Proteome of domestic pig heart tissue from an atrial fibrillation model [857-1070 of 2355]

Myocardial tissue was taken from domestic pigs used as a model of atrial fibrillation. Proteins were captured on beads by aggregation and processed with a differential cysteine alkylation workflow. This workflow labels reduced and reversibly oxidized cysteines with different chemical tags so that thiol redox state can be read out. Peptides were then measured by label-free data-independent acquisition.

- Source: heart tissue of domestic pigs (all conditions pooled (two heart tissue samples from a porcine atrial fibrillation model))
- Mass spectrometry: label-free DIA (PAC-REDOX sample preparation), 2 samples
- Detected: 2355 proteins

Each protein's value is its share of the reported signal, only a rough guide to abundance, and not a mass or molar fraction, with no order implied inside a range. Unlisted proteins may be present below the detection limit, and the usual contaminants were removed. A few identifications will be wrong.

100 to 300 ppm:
- A0A287AEE1
- A0A287AJS8
- A0A4X1SUH2
- ACTBL2 Actin beta like 2
- ACTR1A Alpha-centractin
- ALDH9A1 4-trimethylaminobutyraldehyde dehydrogenase
- AP2A2 AP-2 complex subunit alpha
- CA3 Carbonic anhydrase 3
- CAPN1 Calpain-1 catalytic subunit
- CAV2 Caveolin-2
- CHCHD2 Coiled-coil-helix-coiled-coil-helix domain containing 2
- COPS8 COP9 signalosome subunit 8
- COQ10B Coenzyme Q-binding protein COQ10 homolog B, mitochondrial
- CSTB Cystatin-B
- CTNNB1 Catenin beta 1
- DAG1 Dystroglycan 1
- DARS1 Aspartate--tRNA ligase, cytoplasmic
- DDX17 RNA helicase
- DNAJA4 DnaJ heat shock protein family (Hsp40) member A4
- DYNC1H1 Cytoplasmic dynein 1 heavy chain 1
- EIF5A Translation initiation factor 5A C-terminal domain-containing protein
- ENDOG Endonuclease
- F1S415
- FASN Fatty acid synthase
- FAU Small ribosomal subunit protein eS30
- FGA Fibrinogen alpha chain
- FKBP2 peptidylprolyl isomerase
- FKBP3 peptidylprolyl isomerase
- HNRNPA3 Heterogeneous nuclear ribonucleoprotein A3
- HNRNPC Heteroous nuclear ribonucleoprotein C
- HNRNPM Heterogeneous nuclear ribonucleoprotein M
- HSPB8 Heat shock protein family B (small) member 8
- IDH1 Isocitrate dehydrogenase [NADP]
- LOC100624590 RNA helicase
- MARS1 Methionine--tRNA ligase, cytoplasmic
- MTCH1 Mitochondrial carrier homolog 1
- NQO2 Ribosyldihydronicotinamide dehydrogenase [quinone]
- OPA1 Dynamin-like GTPase OPA1, mitochondrial
- OPA3 Optic atrophy 3 protein isoform X1
- PARVA Parvin alpha
- PCBD2 4a-hydroxytetrahydrobiopterin dehydratase
- PDLIM3 PDZ and LIM domain protein 3
- PICALM Phosphatidylinositol-binding clathrin assembly protein
- PPP1R12A Protein phosphatase 1 regulatory subunit
- PREP Prolyl endopeptidase
- PRKACA cAMP-dependent protein kinase catalytic subunit alpha
- PRXL2A Peroxiredoxin-like 2A
- PSMA6 Proteasome subunit alpha type
- PSME1 Proteasome activator complex subunit 1
- RARS1 Arginine--tRNA ligase, cytoplasmic
- RMDN1 Regulator of microtubule dynamics protein 1
- RPL12 Large ribosomal subunit protein uL11
- RPL19 Ribosomal protein L19
- RPL3 Large ribosomal subunit protein uL3
- RRAS RAS related
- RTN4IP1 NAD(P)H oxidoreductase RTN4IP1, mitochondrial
- SEPTIN2 Septin-2
- SH3GL2 SH3 domain containing GRB2 like 2, endophilin A1
- SNX27 Sorting nexin-27
- STAT1 Signal transducer and activator of transcription 1
- SYNPO Synaptopodin
- TMSB4 Thymosin beta-4
- TOMM70 Mitochondrial import receptor subunit TOM70
- TPPP3 Tubulin polymerization-promoting protein family member 3
- TRNT1 CCA tRNA nucleotidyltransferase 1, mitochondrial
- VWA8 von Willebrand factor A domain-containing protein 8

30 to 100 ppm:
- A0A8W4FHY5 Ig-like domain-containing protein
- A0A8W4FIW4 Ig-like domain-containing protein
- ABHD16A Phosphatidylserine lipase ABHD16A
- ADD1 Alpha-adducin
- ADI1 Acireductone dioxygenase
- ADSS1 Adenylosuccinate synthetase isozyme 1
- AEBP1 Adipocyte enhancer-binding protein 1
- AGT Angiotensinogen
- AHNAK2 AHNAK nucleoprotein 2
- AKAP1 A-kinase anchor protein 1, mitochondrial
- APRT adenine phosphoribosyltransferase
- ATAD3A ATPase family AAA domain containing 3A
- ATP6V1B2 Vacuolar proton pump subunit B
- AUH AU RNA binding methylglutaconyl-CoA hydratase
- CA2 Carbonic anhydrase
- CALD1 Caldesmon 1
- CAP2 Adenylyl cyclase-associated protein
- CDIPT CDP-diacylglycerol--inositol 3-phosphatidyltransferase
- CLU Clusterin
- CMPK1 UMP-CMP kinase
- CMYA5 Cardiomyopathy-associated protein 5
- CNDP2 Cytosolic non-specific dipeptidase
- COL14A1 Collagen alpha-1(XIV) chain
- COX20 Cytochrome c oxidase assembly protein COX20, mitochondrial
- CRKL Crk-like protein
- CSRP1 Cysteine and glycine-rich protein 1
- CTTN Src substrate cortactin
- D2HGDH D-2-hydroxyglutarate dehydrogenase, mitochondrial
- DNAJA2 DnaJ homolog subfamily A member 2
- DSG2 Desmoglein 2
- DTNA Dystrobrevin
- DYSF Dysferlin
- ECHDC1 Ethylmalonyl-CoA decarboxylase
- EFEMP1 EGF containing fibulin extracellular matrix protein 1
- EFHD1 EF-hand domain family member D1
- EIF3A Eukaryotic translation initiation factor 3 subunit A
- EIF4H Eukaryotic translation initiation factor 4H
- EMD Emerin
- EML2 EMAP like 2
- ERP44 Endoplasmic reticulum resident protein 44
- FAF2 FAS-associated factor 2
- FERMT2 FERM domain containing kindlin 2
- FITM2 Acyl-coenzyme A diphosphatase FITM2
- FKBP11 peptidylprolyl isomerase
- GAMT Guanidinoacetate N-methyltransferase
- GK glycerol kinase
- GNAO1 Guanine nucleotide-binding protein G(o) subunit alpha
- GNAS Guanine nucleotide-binding protein G(s) subunit alpha
- GNB2 G protein subunit beta 2
- GNPDA1 Glucosamine-6-phosphate isomerase
- GRHPR Glyoxylate reductase/hydroxypyruvate reductase
- HDHD5 Haloacid dehalogenase-like hydrolase domain-containing 5
- HSPA12B Heat shock protein family A (Hsp70) member 12B
- IARS1 isoleucine--tRNA ligase
- IPO4 Importin 4
- IQGAP1 Ras GTPase-activating-like protein IQGAP1
- ITIH4 Inter-alpha-trypsin inhibitor heavy chain 4
- LAMA5 Laminin subunit alpha-5
- LMAN2 Lectin, mannose binding 2
- LMO7 LIM domain 7
- LOC106504545 Serpin domain-containing protein
- LOC110256000 Amine oxidase
- LRRC47 Leucine-rich repeat-containing protein 47
- LTA4H Leukotriene A(4) hydrolase
- MAP1B Microtubule associated protein 1B
- MAPK1 Mitogen-activated protein kinase
- MAVS Mitochondrial antiviral signaling protein
- MICAL1 [F-actin]-monooxygenase MICAL1
- MMUT Methylmalonyl-CoA mutase, mitochondrial
- MRC1 Macrophage mannose receptor 1
- MRI1 Methylthioribose-1-phosphate isomerase
- MTMR9 Myotubularin-related protein 9
- MTPN Myotrophin
- MYH11 Myosin-11
- MYH14 Myosin heavy chain 14
- MYH15 Myosin heavy chain 15
- MYLK3 Myosin light chain kinase 3
- NDUFAF7 Protein arginine methyltransferase NDUFAF7
- OTUB1 Ubiquitin thioesterase
- PBLD Phenazine biosynthesis like protein domain containing
- PC Pyruvate carboxylase
- PDCD6IP Programmed cell death 6-interacting protein
- PDP1 [Pyruvate dehydrogenase [acetyl-transferring]]-phosphatase 1, mitochondrial
- PEPD Xaa-Pro dipeptidase
- PGP Glycerol-3-phosphate phosphatase
- PGRMC2 Membrane-associated progesterone receptor component 1
- PHYH Phytanoyl-CoA dioxygenase, peroxisomal
- PKP2 Plakophilin-2
- PLAA Phospholipase A2 activating protein
- PMPCB Mitochondrial-processing peptidase subunit beta
- POLDIP2 Polymerase delta-interacting protein 2
- POLR2B DNA-directed RNA polymerase subunit beta
- PON2 Paraoxonase
- PPA2 inorganic diphosphatase
- PPM1E Protein phosphatase 1E
- PRDX5 Peroxiredoxin-5
- PSMA4 Proteasome subunit alpha type
- PSMB3 Proteasome subunit beta
- PSMC1 26S proteasome regulatory subunit 4
- PSMC2 26S proteasome regulatory subunit 7
- PSMC4 26S proteasome regulatory subunit 6B
- PSMD1 26S proteasome non-ATPase regulatory subunit 1
- PSMD12 26S proteasome non-ATPase regulatory subunit 12
- PSMD4 26S proteasome non-ATPase regulatory subunit 4
- PSMF1 Proteasome inhibitor PI31 subunit
- PTGES3 Prostaglandin E synthase 3
- PURA Purine rich element binding protein A
- RAB18 Ras-related protein Rab-18
- RPL13A Large ribosomal subunit protein uL13
- RPL14 Large ribosomal subunit protein eL14
- RPL17 Large ribosomal subunit protein uL22
- RPL18A Large ribosomal subunit protein eL20
- RPL23A Large ribosomal subunit protein uL23
- RPL36 60S ribosomal protein L36
- RPL38 Large ribosomal subunit protein eL38
- RPL8 Large ribosomal subunit protein uL2
- RPS11 Small ribosomal subunit protein uS17
- RPS12 Small ribosomal subunit protein eS12
- RPS2 Small ribosomal subunit protein uS5
- RPS20 Small ribosomal subunit protein uS10
- RTCB RNA-splicing ligase RtcB homolog
- RTN3 Reticulon
- S100A8 Protein S100
- SCFD1 Sec1 family domain-containing protein 1
- SDHD Succinate dehydrogenase [ubiquinone] cytochrome b small subunit, mitochondrial
- SEPHS1 Selenide, water dikinase 1
- SERPINB9 Serpin peptidase inhibitor, clade B (ovalbumin), member 9
- SERPINH1 Serpin H1
- SH3BGR SH3 domain binding glutamate rich protein
- SLC10A3 Ubiquitin-like protein 4A
- SLC2A4 Solute carrier family 2, facilitated glucose transporter member 4
- SLC45A2 Solute carrier family 45 member 2
- SUB1 Activated RNA polymerase II transcriptional coactivator p15
- TECRL Trans-2,3-enoyl-CoA reductase-like
- TIMM44 Mitochondrial import inner membrane translocase subunit TIM44
- TIMM50 Mitochondrial import inner membrane translocase subunit TIM50
- TMLHE Trimethyllysine dioxygenase, mitochondrial
- TOLLIP Toll-interacting protein
- TST Sulfurtransferase
- UBE2D2 Ubiquitin-conjugating enzyme E2 D2
- UBE2M NEDD8-conjugating enzyme UBC12
- UFM1 Ubiquitin-fold modifier 1
- UGDH UDP-glucose 6-dehydrogenase
- UROD Uroporphyrinogen decarboxylase
- USO1 General vesicular transport factor p115
- USP9X ubiquitinyl hydrolase 1
- VSNL1 Visinin-like protein 1
- VWF von Willebrand factor